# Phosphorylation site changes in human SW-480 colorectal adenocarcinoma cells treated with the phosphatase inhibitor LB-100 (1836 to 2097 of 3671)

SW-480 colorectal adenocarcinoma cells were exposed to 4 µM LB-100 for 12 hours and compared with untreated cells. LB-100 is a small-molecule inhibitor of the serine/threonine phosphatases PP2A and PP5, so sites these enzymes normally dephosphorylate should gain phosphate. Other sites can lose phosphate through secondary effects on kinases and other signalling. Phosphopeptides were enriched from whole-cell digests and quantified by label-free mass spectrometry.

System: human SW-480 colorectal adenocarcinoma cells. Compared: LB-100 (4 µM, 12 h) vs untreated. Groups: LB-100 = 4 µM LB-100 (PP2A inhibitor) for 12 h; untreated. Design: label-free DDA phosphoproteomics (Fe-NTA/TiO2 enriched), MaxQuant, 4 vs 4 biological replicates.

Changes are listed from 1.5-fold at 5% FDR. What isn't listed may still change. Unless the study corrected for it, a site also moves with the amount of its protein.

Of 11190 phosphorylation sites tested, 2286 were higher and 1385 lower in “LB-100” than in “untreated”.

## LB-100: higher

| symbol | residue | accession | name | factor | consistent replicates |
| --- | --- | --- | --- | --- | --- |
| KNL1 | S1076 | Q8NG31 | Outer kinetochore KNL1 complex subunit KNL1 | 2.5-fold | 4/4 |
| NCL | T445 | P19338 | Nucleolin | 2.5-fold | 3/3 |
| TCOF1 | S1407 | Q13428 | Treacle protein | 2.5-fold | 4/4 |
| STK10 | S13 | O94804 | Serine/threonine-protein kinase 10 | 2.5-fold | 4/4 |
| DCBLD2 | S606 | Q96PD2 | Discoidin, CUB and LCCL domain-containing protein 2 | 2.5-fold | 4/4 |
| MAP7 | S365 | Q14244 | Ensconsin | 2.5-fold | 2/2 |
| RBM34 | S14 | P42696 | RNA-binding protein 34 | 2.5-fold | 4/4 |
| OTUD5 | S64 | Q96G74 | OTU domain-containing protein 5 | 2.5-fold | 4/4 |
| TPD52 | S171 | P55327 | Tumor protein D52 | 2.5-fold | 4/4 |
| NELFA | S233 | Q9H3P2 | Negative elongation factor A | 2.5-fold | 4/4 |
| SMG9 | T118 | Q9H0W8 | Nonsense-mediated mRNA decay factor SMG9 | 2.5-fold | 4/4 |
| HUWE1 | S3752 | Q7Z6Z7 | E3 ubiquitin-protein ligase HUWE1 | 2.5-fold | 4/4 |
| PDS5B | T1220 | Q9NTI5 | Sister chromatid cohesion protein PDS5 homolog B | 2.5-fold | 4/4 |
| UBXN10 | S205 | Q96LJ8 | UBX domain-containing protein 10 | 2.5-fold | 4/4 |
| ARHGEF2 | S645 | Q92974 | Rho guanine nucleotide exchange factor 2 | 2.5-fold | 4/4 |
| ARHGEF40 | T371 | Q8TER5 | Rho guanine nucleotide exchange factor 40 | 2.5-fold | 4/4 |
| DMTN | S372 | Q08495 | Dematin | 2.5-fold | 4/4 |
| SLC9A7 | S693 | Q96T83 | Sodium/hydrogen exchanger 7 | 2.5-fold | 4/4 |
| FAM53C | S122 | Q9NYF3 | Protein FAM53C | 2.5-fold | 4/4 |
| PPP1R14B | S32 | Q96C90 | Protein phosphatase 1 regulatory subunit 14B | 2.5-fold | 4/4 |
| RRP15 | T19 | Q9Y3B9 | RRP15-like protein | 2.5-fold | 4/4 |
| VIM | S144 | P08670 | Vimentin | 2.5-fold | 4/4 |
| MKI67 | S2505 | P46013 | Proliferation marker protein Ki-67 | 2.5-fold | 4/4 |
| TNKS1BP1 | S1297 | Q9C0C2 | 182 kDa tankyrase-1-binding protein | 2.5-fold | 4/4 |
| GLYR1 | S130 | Q49A26 | Cytokine-like nuclear factor N-PAC | 2.5-fold | 4/4 |
| RANBP1 | S60 | P43487 | Ran-specific GTPase-activating protein | 2.5-fold | 4/4 |
| ERCC6L | S807 | Q2NKX8 | DNA excision repair protein ERCC-6-like | 2.5-fold | 4/4 |
| EIF4H | S21 | Q15056 | Eukaryotic translation initiation factor 4H | 2.5-fold | 4/4 |
| MISP | S471 | Q8IVT2 | Mitotic interactor and substrate of PLK1 | 2.5-fold | 4/4 |
| RRP1B | T728 | Q14684 | Ribosomal RNA processing protein 1 homolog B | 2.5-fold | 4/4 |
| NEBL | S953 | O76041 | Nebulette | 2.5-fold | 4/4 |
| ATRX | S706 | P46100 | Transcriptional regulator ATRX | 2.5-fold | 3/3 |
| PPP1R18 | S175 | Q6NYC8 | Phostensin | 2.5-fold | 4/4 |
| CLINT1 | T308 | Q14677 | Clathrin interactor 1 | 2.5-fold | 4/4 |
| JPT1 | S71 | Q9UK76 | Jupiter microtubule associated homolog 1 | 2.5-fold | 3/3 |
| PLEC | S4406 | Q15149 | Plectin | 2.5-fold | 3/3 |
| RPS6 | S240 | P62753 | Small ribosomal subunit protein eS6 | 2.5-fold | 4/4 |
| HSPA4 | S780 | P34932 | Heat shock 70 kDa protein 4 | 2.5-fold | 4/4 |
| TRIM56 | T418 | Q9BRZ2 | E3 ubiquitin-protein ligase TRIM56 | 2.5-fold | 4/4 |
| RTKN | S561 | Q9BST9 | Rhotekin | 2.5-fold | 4/4 |
| ARHGEF5 | S983 | Q12774 | Rho guanine nucleotide exchange factor 5 | 2.5-fold | 4/4 |
| RACGAP1 | T606 | Q9H0H5 | Rac GTPase-activating protein 1 | 2.5-fold | 3/3 |
| CDC20 | T55 | Q12834 | Cell division cycle protein 20 homolog | 2.5-fold | 4/4 |
| FOSL1 | S74 | P15407 | Fos-related antigen 1 | 2.5-fold | 4/4 |
| CDK16 | S153 | Q00536 | Cyclin-dependent kinase 16 | 2.5-fold | 3/3 |
| ZC3H11B/ZC3H11A | S762 | A0A1B0GTU1 | Zinc finger CCCH domain-containing protein 11B | 2.5-fold | 3/3 |
| PARD3 | S827 | Q8TEW0 | Partitioning defective 3 homolog | 2.5-fold | 3/3 |
| CAST | S561 | P20810 | Calpastatin | 2.5-fold | 4/4 |
| ARID1B | S599 | Q8NFD5 | AT-rich interactive domain-containing protein 1B | 2.5-fold | 4/4 |
| CDC25C | S168 | P30307 | M-phase inducer phosphatase 3 | 2.5-fold | 4/4 |
| SSH1 | S971 | Q8WYL5 | Protein phosphatase Slingshot homolog 1 | 2.5-fold | 3/3 |
| DHX8 | S395 | Q14562 | ATP-dependent RNA helicase DHX8 | 2.5-fold | 3/3 |
| MCM4 | S26 | P33991 | DNA replication licensing factor MCM4 | 2.5-fold | 4/4 |
| RPL30 | S10 | P62888 | Large ribosomal subunit protein eL30 | 2.5-fold | 4/4 |
| SH2D4A | S315 | Q9H788 | SH2 domain-containing protein 4A | 2.5-fold | 4/4 |
| PQBP1 | S247 | O60828 | Polyglutamine-binding protein 1 | 2.5-fold | 4/4 |
| FOXO3 | S253 | O43524 | Forkhead box protein O3 | 2.5-fold | 3/3 |
| SPAG9 | S185 | O60271 | C-Jun-amino-terminal kinase-interacting protein 4 | 2.5-fold | 3/3 |
| TNS3 | S776 | Q68CZ2 | Tensin-3 | 2.5-fold | 3/3 |
| SAMD4B | S607 | Q5PRF9 | Protein Smaug homolog 2 | 2.5-fold | 4/4 |
| RPP38 | S12 | P78345 | Ribonuclease P protein subunit p38 | 2.5-fold | 4/4 |
| PRRC2A | T1347 | P48634 | Protein PRRC2A | 2.4-fold | 4/4 |
| NUP107 | T55 | P57740 | Nuclear pore complex protein Nup107 | 2.4-fold | 4/4 |
| RSL1D1 | S400 | O76021 | Ribosomal L1 domain-containing protein 1 | 2.4-fold | 4/4 |
| LAD1 | S123 | O00515 | Ladinin-1 | 2.4-fold | 4/4 |
| MTRR | S171 | Q9UBK8 | Methionine synthase reductase | 2.4-fold | 4/4 |
| ZFP64 | S226 | Q9NTW7 | Zinc finger protein 64 | 2.4-fold | 4/4 |
| EXPH5 | S171 | Q8NEV8 | Exophilin-5 | 2.4-fold | 2/2 |
| PBRM1 | S948 | Q86U86 | Protein polybromo-1 | 2.4-fold | 3/3 |
| SEPTIN9 | S22 | Q9UHD8 | Septin-9 | 2.4-fold | 3/3 |
| SPECC1L | S832 | Q69YQ0 | Cytospin-A | 2.4-fold | 4/4 |
| PRRC2B | S1132 | Q5JSZ5 | Protein PRRC2B | 2.4-fold | 4/4 |
| NES | T338 | P48681 | Nestin | 2.4-fold | 4/4 |
| HNRNPM | S701 | P52272 | Heterogeneous nuclear ribonucleoprotein M | 2.4-fold | 4/4 |
| ARHGEF2 | S163 | Q92974 | Rho guanine nucleotide exchange factor 2 | 2.4-fold | 4/4 |
| YTHDC2 | S1223 | Q9H6S0 | 3'-5' RNA helicase YTHDC2 | 2.4-fold | 3/3 |
| NDRG1 | S330 | Q92597 | Protein NDRG1 | 2.4-fold | 4/4 |
| HAUS6 | S530 | Q7Z4H7 | HAUS augmin-like complex subunit 6 | 2.4-fold | 4/4 |
| HSP90AA1/HSP90AB1/HSP90AA2P/… | T109 | P07900 | Heat shock protein HSP 90-alpha | 2.4-fold | 4/4 |
| MORC3 | S560 | Q14149 | MORC family CW-type zinc finger protein 3 | 2.4-fold | 4/4 |
| ACIN1 | S240 | Q9UKV3 | Apoptotic chromatin condensation inducer in the nucleus | 2.4-fold | 4/4 |
| AKAP12 | S627 | Q02952 | A-kinase anchor protein 12 | 2.4-fold | 4/4 |
| PI4KB | S511 | Q9UBF8 | Phosphatidylinositol 4-kinase beta | 2.4-fold | 4/4 |
| EPHA2 | S897 | P29317 | Ephrin type-A receptor 2 | 2.4-fold | 4/4 |
| EGFR | S991 | P00533 | Epidermal growth factor receptor | 2.4-fold | 4/4 |
| EPHA2 | Y594 | P29317 | Ephrin type-A receptor 2 | 2.4-fold | 4/4 |
| AHNAK | S3412 | Q09666 | Neuroblast differentiation-associated protein AHNAK | 2.4-fold | 4/4 |
| SON | S1026 | P18583 | Protein SON | 2.4-fold | 4/4 |
| TRIM28 | T541 | Q13263 | Transcription intermediary factor 1-beta | 2.4-fold | 4/4 |
| EIF4B | S497 | P23588 | Eukaryotic translation initiation factor 4B | 2.4-fold | 4/4 |
| TACC3 | S317 | Q9Y6A5 | Transforming acidic coiled-coil-containing protein 3 | 2.4-fold | 4/4 |
| NCAPH | S87 | Q15003 | Condensin complex subunit 2 | 2.4-fold | 4/4 |
| HNRNPA1 | S368 | P09651 | Heterogeneous nuclear ribonucleoprotein A1 | 2.4-fold | 4/4 |
| AAAS | T57 | Q9NRG9 | Aladin | 2.4-fold | 4/4 |
| SSH3 | S37 | Q8TE77 | Protein phosphatase Slingshot homolog 3 | 2.4-fold | 4/4 |
| CDK18 | S98 | Q07002 | Cyclin-dependent kinase 18 | 2.4-fold | 4/4 |
| TOP2A | S1495 | P11388 | DNA topoisomerase 2-alpha | 2.4-fold | 4/4 |
| SPECC1L | S171 | Q69YQ0 | Cytospin-A | 2.4-fold | 4/4 |
| PHF6 | S183 | Q8IWS0 | PHD finger protein 6 | 2.4-fold | 4/4 |
| PFKL | S775 | P17858 | ATP-dependent 6-phosphofructokinase, liver type | 2.4-fold | 4/4 |
| SASS6 | T495 | Q6UVJ0 | Spindle assembly abnormal protein 6 homolog | 2.4-fold | 3/3 |
| PAPOLG | S708 | Q9BWT3 | Poly(A) polymerase gamma | 2.4-fold | 4/4 |
| INPP4A | S214 | Q96PE3 | Inositol polyphosphate-4-phosphatase type I A | 2.4-fold | 4/4 |
| IQGAP2 | S16 | Q13576 | Ras GTPase-activating-like protein IQGAP2 | 2.4-fold | 4/4 |
| CHTOP | T33 | Q9Y3Y2 | Chromatin target of PRMT1 protein | 2.4-fold | 4/4 |
| MAP1B | S2271 | P46821 | Microtubule-associated protein 1B | 2.4-fold | 4/4 |
| CLASRP | T573 | Q8N2M8 | CLK4-associating serine/arginine rich protein | 2.4-fold | 4/4 |
| NEDD4L | S464 | Q96PU5 | E3 ubiquitin-protein ligase NEDD4-like | 2.4-fold | 2/2 |
| KIF4A | S1038 | O95239 | Chromosome-associated kinesin KIF4A | 2.4-fold | 4/4 |
| ARHGAP23 | S598 | Q9P227 | Rho GTPase-activating protein 23 | 2.4-fold | 3/3 |
| LEMD2 | S166 | Q8NC56 | LEM domain-containing protein 2 | 2.4-fold | 4/4 |
| AHNAK2 | S332 | Q8IVF2 | Protein AHNAK2 | 2.4-fold | 4/4 |
| SEPTIN9 | S41 | Q9UHD8 | Septin-9 | 2.4-fold | 4/4 |
| NUP133 | S27 and/or T28 | Q8WUM0 | Nuclear pore complex protein Nup133 | 2.4-fold | 4/4 |
| CENPC | T734 | Q03188 | Centromere protein C | 2.4-fold | 4/4 |
| KIF11 | T926 | P52732 | Kinesin-like protein KIF11 | 2.4-fold | 4/4 |
| NCAPD2 | S1333 | Q15021 | Condensin complex subunit 1 | 2.4-fold | 4/4 |
| PDAP1 | S178 | Q13442 | 28 kDa heat- and acid-stable phosphoprotein | 2.4-fold | 4/4 |
| CDC20 | T59 | Q12834 | Cell division cycle protein 20 homolog | 2.4-fold | 4/4 |
| CLINT1 | S299 | Q14677 | Clathrin interactor 1 | 2.4-fold | 4/4 |
| ZFYVE16 | S896 | Q7Z3T8 | Zinc finger FYVE domain-containing protein 16 | 2.4-fold | 3/3 |
| SEC16A | S1362 | O15027 | Protein transport protein Sec16A | 2.4-fold | 4/4 |
| RAF1 | S642 | P04049 | RAF proto-oncogene serine/threonine-protein kinase | 2.4-fold | 4/4 |
| U2SURP | S244 | O15042 | U2 snRNP-associated SURP motif-containing protein | 2.4-fold | 4/4 |
| GTPBP1 | S580 | O00178 | GTP-binding protein 1 | 2.4-fold | 4/4 |
| EIF5B | T301 | O60841 | Eukaryotic translation initiation factor 5B | 2.4-fold | 4/4 |
| AHNAK | T4564 | Q09666 | Neuroblast differentiation-associated protein AHNAK | 2.4-fold | 4/4 |
| EIF4B | S207 | P23588 | Eukaryotic translation initiation factor 4B | 2.4-fold | 4/4 |
| ADAR | T808 | P55265 | Double-stranded RNA-specific adenosine deaminase | 2.4-fold | 3/3 |
| ZC2HC1A | S223 | Q96GY0 | Zinc finger C2HC domain-containing protein 1A | 2.4-fold | 4/4 |
| NMT1 | S69 | P30419 | Glycylpeptide N-tetradecanoyltransferase 1 | 2.4-fold | 2/2 |

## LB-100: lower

| gene name | residue | accession | protein | factor | consistent replicates |
| --- | --- | --- | --- | --- | --- |
| MSL2 | S211 | Q9HCI7 | E3 ubiquitin-protein ligase MSL2 | 1.7-fold | 3/3 |
| THSD1 | S463 | Q9NS62 | Thrombospondin type-1 domain-containing protein 1 | 1.7-fold | 3/3 |
| SRRM2 | S1582 | Q9UQ35 | Serine/arginine repetitive matrix protein 2 | 1.7-fold | 3/3 |
| NBAS | S473 | A2RRP1 | NBAS subunit of NRZ tethering complex | 1.7-fold | 4/4 |
| ELF4 | S188 | Q99607 | ETS-related transcription factor Elf-4 | 1.7-fold | 4/4 |
| MTCL2 | S1255 | O94964 | Microtubule cross-linking factor 2 | 1.7-fold | 4/4 |
| IRF2BP2 | S460 | Q7Z5L9 | Interferon regulatory factor 2-binding protein 2 | 1.7-fold | 4/4 |
| USP24 | S2077 | Q9UPU5 | Ubiquitin carboxyl-terminal hydrolase 24 | 1.7-fold | 3/3 |
| SLC16A1 | S467 | P53985 | Monocarboxylate transporter 1 | 1.7-fold | 4/4 |
| SRRM1 | S431 | Q8IYB3 | Serine/arginine repetitive matrix protein 1 | 1.7-fold | 4/4 |
| ZBTB17 | S120 | Q13105 | Zinc finger and BTB domain-containing protein 17 | 1.7-fold | 4/4 |
| RBM15 | S622 | Q96T37 | RNA-binding protein 15 | 1.7-fold | 4/4 |
| HNRNPUL2 | S168 | Q1KMD3 | Heterogeneous nuclear ribonucleoprotein U-like protein 2 | 1.7-fold | 4/4 |
| SRRM2 | S1069 | Q9UQ35 | Serine/arginine repetitive matrix protein 2 | 1.7-fold | 4/4 |
| TRA2B/TRA2A/SRRM1 | S280 | P62995 | Transformer-2 protein homolog beta | 1.7-fold | 4/4 |
| NSD3 | S561 | Q9BZ95 | Histone-lysine N-methyltransferase NSD3 | 1.7-fold | 4/4 |
| ZC3H13 | S993 | Q5T200 | Zinc finger CCCH domain-containing protein 13 | 1.7-fold | 4/4 |
| PTPN14 | S594 | Q15678 | Tyrosine-protein phosphatase non-receptor type 14 | 1.7-fold | 4/4 |
| TICRR | S923 | Q7Z2Z1 | Treslin | 1.7-fold | 4/4 |
| SCAF1 | S239 | Q9H7N4 | Splicing factor, arginine/serine-rich 19 | 1.7-fold | 3/3 |
| SPINDOC | S152 | Q9BUA3 | Spindlin interactor and repressor of chromatin-binding protein | 1.7-fold | 4/4 |
| ZC3H13 | S381 | Q5T200 | Zinc finger CCCH domain-containing protein 13 | 1.7-fold | 4/4 |
| CHD4 | T1553 | Q14839 | Chromodomain-helicase-DNA-binding protein 4 | 1.7-fold | 4/4 |
| KRI1 | S639 | Q8N9T8 | Protein KRI1 homolog | 1.7-fold | 4/4 |
| TMX1 | S247 | Q9H3N1 | Thioredoxin-related transmembrane protein 1 | 1.7-fold | 4/4 |
| TLE3 | S263 | Q04726 | Transducin-like enhancer protein 3 | 1.7-fold | 4/4 |
| UTP18 | S210 | Q9Y5J1 | U3 small nucleolar RNA-associated protein 18 homolog | 1.7-fold | 4/4 |
| HDAC2 | S394 | Q92769 | Histone deacetylase 2 | 1.7-fold | 4/4 |
| ABCC1 | S930 | P33527 | Multidrug resistance-associated protein 1 | 1.7-fold | 4/4 |
| CCNL2 | S348 | Q96S94 | Cyclin-L2 | 1.7-fold | 4/4 |
| SRRM2 | S248 and/or S250 | Q9UQ35 | Serine/arginine repetitive matrix protein 2 | 1.7-fold | 4/4 |
| PCM1 | S537 | Q15154 | Pericentriolar material 1 protein | 1.7-fold | 4/4 |
| LEO1 | S279 | Q8WVC0 | RNA polymerase-associated protein LEO1 | 1.7-fold | 4/4 |
| CLN3 | S12 | Q13286 | Battenin | 1.7-fold | 4/4 |
| PHF12 | S134 | Q96QT6 | PHD finger protein 12 | 1.7-fold | 4/4 |
| ADD3 | S681 | Q9UEY8 | Gamma-adducin | 1.7-fold | 4/4 |
| LSM14A | S192 | Q8ND56 | Protein LSM14 homolog A | 1.7-fold | 4/4 |
| PDCD5 | S119 | O14737 | Programmed cell death protein 5 | 1.7-fold | 4/4 |
| PTPN12 | S571 | Q05209 | Tyrosine-protein phosphatase non-receptor type 12 | 1.7-fold | 4/4 |
| TCOF1 | S1257 | Q13428 | Treacle protein | 1.7-fold | 4/4 |
| RRP12 | S1080 | Q5JTH9 | RRP12-like protein | 1.7-fold | 4/4 |
| GNL2 | S580 and/or S582 | Q13823 | Nucleolar GTP-binding protein 2 | 1.7-fold | 4/4 |
| MYPOP | S202 | Q86VE0 | Myb-related transcription factor, partner of profilin | 1.7-fold | 4/4 |
| ZC3H18 | S83 | Q86VM9 | Zinc finger CCCH domain-containing protein 18 | 1.6-fold | 4/4 |
| SRRM1 | S626 | Q8IYB3 | Serine/arginine repetitive matrix protein 1 | 1.6-fold | 4/4 |
| VIRMA | S1578 | Q69YN4 | Protein virilizer homolog | 1.6-fold | 3/3 |
| SIX4 | S5 | Q9UIU6 | Homeobox protein SIX4 | 1.6-fold | 2/2 |
| STIM1 | S608 | Q13586 | Stromal interaction molecule 1 | 1.6-fold | 4/4 |
| ICE1 | S255 | Q9Y2F5 | Little elongation complex subunit 1 | 1.6-fold | 2/2 |
| PHRF1 | S991 | Q9P1Y6 | PHD and RING finger domain-containing protein 1 | 1.6-fold | 4/4 |
| CHD1 | S215 and/or S216 | O14646 | Chromodomain-helicase-DNA-binding protein 1 | 1.6-fold | 4/4 |
| SCAF1 | S548 | Q9H7N4 | Splicing factor, arginine/serine-rich 19 | 1.6-fold | 4/4 |
| SRRM1 | S775 | Q8IYB3 | Serine/arginine repetitive matrix protein 1 | 1.6-fold | 4/4 |
| CHD7 | S2956 | Q9P2D1 | Chromodomain-helicase-DNA-binding protein 7 | 1.6-fold | 3/3 |
| MLLT3 | S483 | P42568 | Protein AF-9 | 1.6-fold | 4/4 |
| FAM83D | S462 | Q9H4H8 | Protein FAM83D | 1.6-fold | 4/4 |
| SPEN | S2159 | Q96T58 | Msx2-interacting protein | 1.6-fold | 4/4 |
| RCOR1 | S260 | Q9UKL0 | REST corepressor 1 | 1.6-fold | 3/3 |
| AXIN2 | T449 | Q9Y2T1 | Axin-2 | 1.6-fold | 4/4 |
| SIPA1L1 | S208 | O43166 | Signal-induced proliferation-associated 1-like protein 1 | 1.6-fold | 3/3 |
| ATF2 | S328 | P15336 | Cyclic AMP-dependent transcription factor ATF-2 | 1.6-fold | 4/4 |
| AHNAK | S5851 | Q09666 | Neuroblast differentiation-associated protein AHNAK | 1.6-fold | 4/4 |
| EIF3J | S11 | O75822 | Eukaryotic translation initiation factor 3 subunit J | 1.6-fold | 4/4 |
| ATF7 | S423 | P17544 | Cyclic AMP-dependent transcription factor ATF-7 | 1.6-fold | 4/4 |
| SUDS3 | S237 | Q9H7L9 | Sin3 histone deacetylase corepressor complex component SDS3 | 1.6-fold | 4/4 |
| GTF3C3 | S43 | Q9Y5Q9 | General transcription factor 3C polypeptide 3 | 1.6-fold | 4/4 |
| PRP4K | S578 and/or S580 | Q13523 | Serine/threonine-protein kinase PRP4 homolog | 1.6-fold | 4/4 |
| OSBPL3 | S304 | Q9H4L5 | Oxysterol-binding protein-related protein 3 | 1.6-fold | 4/4 |
| SKP1 | T131 | P63208 | S-phase kinase-associated protein 1 | 1.6-fold | 4/4 |
| ZNF703 | S252 | Q9H7S9 | Zinc finger protein 703 | 1.6-fold | 4/4 |
| HNRNPL | S52 | P14866 | Heterogeneous nuclear ribonucleoprotein L | 1.6-fold | 4/4 |
| HPS5 | S463 | Q9UPZ3 | BLOC-2 complex member HPS5 | 1.6-fold | 3/3 |
| MGAT2 | S392 and/or S397 | Q10469 | Alpha-1,6-mannosyl-glycoprotein 2-beta-N-acetylglucosaminyltransferase | 1.6-fold | 3/3 |
| ZNF462 | S688 | Q96JM2 | Zinc finger protein 462 | 1.6-fold | 4/4 |
| SLC4A1AP | S258 | Q9BWU0 | Kanadaptin | 1.6-fold | 4/4 |
| PRP4K | S437 | Q13523 | Serine/threonine-protein kinase PRP4 homolog | 1.6-fold | 4/4 |
| PHRF1 | S1202 | Q9P1Y6 | PHD and RING finger domain-containing protein 1 | 1.6-fold | 4/4 |
| ITPRID2 | S668 | P28290 | Protein ITPRID2 | 1.6-fold | 4/4 |
| TCF20 | T1671 | Q9UGU0 | Transcription factor 20 | 1.6-fold | 4/4 |
| RERE | S1106 and/or S1113 and/or S1115 | Q9P2R6 | Arginine-glutamic acid dipeptide repeats protein | 1.6-fold | 4/4 |
| ZMYND8 | S756 | Q9ULU4 | MYND-type zinc finger-containing chromatin reader ZMYND8 | 1.6-fold | 4/4 |
| CEBPZ | S629 | Q03701 | CCAAT/enhancer-binding protein zeta | 1.6-fold | 4/4 |
| TRAF2 | T7 | Q12933 | TNF receptor-associated factor 2 | 1.6-fold | 4/4 |
| RNF169 | S403 | Q8NCN4 | E3 ubiquitin-protein ligase RNF169 | 1.6-fold | 4/4 |
| NCOR1 | S1196 | O75376 | Nuclear receptor corepressor 1 | 1.6-fold | 4/4 |
| SMARCC2 | S283 | Q8TAQ2 | SWI/SNF complex subunit SMARCC2 | 1.6-fold | 4/4 |
| FRY | S1583 | Q5TBA9 | Protein furry homolog | 1.6-fold | 4/4 |
| PRPF40A | S888 | O75400 | Pre-mRNA-processing factor 40 homolog A | 1.6-fold | 4/4 |
| SSH1 | S937 | Q8WYL5 | Protein phosphatase Slingshot homolog 1 | 1.6-fold | 4/4 |
| RBM15B | S552 | Q8NDT2 | Putative RNA-binding protein 15B | 1.6-fold | 4/4 |
| PNN | S347 | Q9H307 | Pinin | 1.6-fold | 4/4 |
| DEAF1 | S176 | O75398 | Deformed epidermal autoregulatory factor 1 homolog | 1.6-fold | 4/4 |
| SUDS3 | S53 | Q9H7L9 | Sin3 histone deacetylase corepressor complex component SDS3 | 1.6-fold | 4/4 |
| MED12 | S635 | Q93074 | Mediator of RNA polymerase II transcription subunit 12 | 1.6-fold | 3/3 |
| RFC1 | S156 | P35251 | Replication factor C subunit 1 | 1.6-fold | 4/4 |
| ZMYM4 | S1542 and/or S1547 | Q5VZL5 | Zinc finger MYM-type protein 4 | 1.6-fold | 4/4 |
| CENPI | S284 | Q92674 | Centromere protein I | 1.6-fold | 4/4 |
| FBXO38 | S740 | Q6PIJ6 | F-box only protein 38 | 1.6-fold | 3/3 |
| RUNX1 | T14 | Q01196 | Runt-related transcription factor 1 | 1.6-fold | 4/4 |
| ZC3H13 | S372 | Q5T200 | Zinc finger CCCH domain-containing protein 13 | 1.6-fold | 4/4 |
| ZNHIT3 | S80 | Q15649 | Zinc finger HIT domain-containing protein 3 | 1.6-fold | 4/4 |
| WDR59 | S822 | Q6PJI9 | GATOR2 complex protein WDR59 | 1.6-fold | 4/4 |
| DOT1L | S448 | Q8TEK3 | Histone-lysine N-methyltransferase, H3 lysine-79 specific | 1.6-fold | 3/3 |
| TMPO | S180 | P42167 | Lamina-associated polypeptide 2, isoforms beta/gamma | 1.6-fold | 4/4 |
| MDN1 | S4754 | Q9NU22 | Midasin | 1.6-fold | 4/4 |
| RFX7 | S1178 | Q2KHR2 | DNA-binding protein RFX7 | 1.6-fold | 4/4 |
| CHCHD3 | S50 | Q9NX63 | MICOS complex subunit MIC19 | 1.6-fold | 4/4 |
| DGCR8 | S275 | Q8WYQ5 | Microprocessor complex subunit DGCR8 | 1.6-fold | 4/4 |
| ZRSR2 | S349 | Q15696 | U2 small nuclear ribonucleoprotein auxiliary factor 35 kDa subunit-related protein 2 | 1.6-fold | 4/4 |
| STMN3 | S68 | Q9NZ72 | Stathmin-3 | 1.6-fold | 3/3 |
| LEO1 | S171 and/or S179 | Q8WVC0 | RNA polymerase-associated protein LEO1 | 1.6-fold | 4/4 |
| NOL4L | S130 | Q96MY1 | Nucleolar protein 4-like | 1.6-fold | 4/4 |
| ZDHHC5 | T348 | Q9C0B5 | Palmitoyltransferase ZDHHC5 | 1.6-fold | 4/4 |
| SHMT2 | S266 | P34897 | Serine hydroxymethyltransferase, mitochondrial | 1.6-fold | 4/4 |
| ESCO2 | S75 | Q56NI9 | N-acetyltransferase ESCO2 | 1.6-fold | 4/4 |
| STK3 | S316 | Q13188 | Serine/threonine-protein kinase 3 | 1.6-fold | 2/2 |
| MAK16 | S197 and/or S200 | Q9BXY0 | Protein MAK16 homolog | 1.6-fold | 4/4 |
| CIZ1 | S838 | Q9ULV3 | Cip1-interacting zinc finger protein | 1.6-fold | 4/4 |
| ACIN1 | S210 | Q9UKV3 | Apoptotic chromatin condensation inducer in the nucleus | 1.6-fold | 3/3 |
| YEATS2 | S118 | Q9ULM3 | YEATS domain-containing protein 2 | 1.6-fold | 4/4 |
| MYO18A | S2041 | Q92614 | Unconventional myosin-XVIIIa | 1.6-fold | 4/4 |
| SRRM2 | S871 | Q9UQ35 | Serine/arginine repetitive matrix protein 2 | 1.6-fold | 4/4 |
| PCM1 | S68 | Q15154 | Pericentriolar material 1 protein | 1.6-fold | 4/4 |
| HARS2 | S67 | P49590 | Histidine--tRNA ligase, mitochondrial | 1.6-fold | 4/4 |
| RBBP6 | S1277 | Q7Z6E9 | E3 ubiquitin-protein ligase RBBP6 | 1.6-fold | 4/4 |
| PTDSS2 | S16 | Q9BVG9 | Phosphatidylserine synthase 2 | 1.6-fold | 4/4 |
| SRRM1 | S769 | Q8IYB3 | Serine/arginine repetitive matrix protein 1 | 1.6-fold | 4/4 |
| PNKP | T118 | Q96T60 | Bifunctional polynucleotide phosphatase/kinase | 1.6-fold | 4/4 |
| ZNF639 | S60 | Q9UID6 | Zinc finger protein 639 | 1.6-fold | 4/4 |
| SRRM2 | S1064 | Q9UQ35 | Serine/arginine repetitive matrix protein 2 | 1.6-fold | 4/4 |
| MKI67 | S308 | P46013 | Proliferation marker protein Ki-67 | 1.6-fold | 4/4 |